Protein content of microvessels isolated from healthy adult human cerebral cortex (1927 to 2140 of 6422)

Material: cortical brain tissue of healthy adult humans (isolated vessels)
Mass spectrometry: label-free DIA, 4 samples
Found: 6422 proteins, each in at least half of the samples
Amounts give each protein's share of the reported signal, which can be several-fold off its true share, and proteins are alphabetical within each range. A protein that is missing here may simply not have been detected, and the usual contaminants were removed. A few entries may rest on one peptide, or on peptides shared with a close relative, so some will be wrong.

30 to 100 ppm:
ABCB7; ABHD6; ACAD8; ACADS; ACIN1; ACSL4; ACSS1; ADGRA2; ADGRF5.
AHSA1; AKR1C3; ALG11; ALG9; AMPD3; AP3B1; AP3S1; APLP1; APOL2.
ARF6; ARMC10; ATAD1; ATP13A1; ATP5F1E/ATP5F1EP2; AUP1; B4GAT1; BAZ1B; BNIP3L.
BSCL2; CA1; CASK; CCNY; CCRL2; CD14; CDH2; CDK5; CFL2.
CHID1; CLIC1; COL6A1; COLGALT1; COQ9; COX7A2L; CPD; CPE; CPM.
CPSF1; CPSF7; CST3; CSTB; CTSA; DAZAP1; DCTN4; DGLUCY; DKK3.
DNAJB4; DTYMK; ELMO1; EMC4; EMC8; EML1; EPS15L1; EWSR1; EXOC1.
EXOC3; EXOC8; EXOSC8; FAAH; FAF2; FAM98A; FAM98B; FIS1; FMOD.
FUCA1; FXYD1; GALNT2; GATD1; GFM1; GJA1; GLB1; GNAZ; GNPAT.
GNS; GPNMB; GPRC5B; GUCY1B1; GUSB; HAPLN1; HBD; HDGFL2; HEXA.
HNRNPH2; HPX; IGHV3-15; INPP5K; IPO7; ISG15; IST1; ITGA8; LIN7A.
LIN7C; LIPA; LLGL1; LPCAT2; LRRC57; LYPLA1; MAVS; MFAP4; MOB4.
MRE11; MSI2; MT-ATP6; MT-CYB; MTX2; MYO1B; NACA; NAP1L4; NCCRP1.
NDC1; NDUFA2; NDUFC2; NEXN; NFS1; NIT1; NOS3; NOVA2; NQO1.
NRM; NUP188; OCIAD2; OLFML3; OSBP; OTUB1; PACSIN3; PBXIP1; PDCD10.
PHF2; PI4K2A; PICALM; PLOD3; PLPP1; POGLUT1; PPP2R2A; PRMT1; PSMB4.
PSMB6; PSMB8; PTTG1IP; RAB3C; RAB6A; RBM14; REEP3; RELA; RELL1.
RFT1; RHBDD2; RIC8A; RPA1; RPL29; RPL34; RPL37A; RPL38; SARS1.
SEC23A; SH3BGRL2; SH3GL1; SH3GL3; SH3GLB2; SIAE; SKIC8; SLC12A4; SLC14A1.
SLC35F6; SLC39A10; SLC39A7; SLC4A4; SMARCC2; SPON1; SPTLC2; SRP68; SRPK2.
SSR3; STRIP1; STRN; STRN3; SULT2B1; SUMO2; SUN1; SV2B; SYNPO.
TAMM41; TERF2; TM6SF1; TMED1; TMED5; TMEM11; TMEM165; TMEM38B; TMEM51.
TMEM63A; TMLHE; TMTC3; TOMM40; TPD52L2; TWF2; UBL5; UBXN4; UQCRB.
USP5; VSIR; WASHC5; WDR82; WLS; YIF1B; YKT6.